**CAR 12:0;DiC**

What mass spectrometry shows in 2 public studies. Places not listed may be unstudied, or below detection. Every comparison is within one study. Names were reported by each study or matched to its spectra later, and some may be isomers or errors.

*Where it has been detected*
• liver (Mus musculus)  1 study
• blood plasma (Rattus norvegicus)  1 study
• blood serum (Rattus norvegicus)  1 study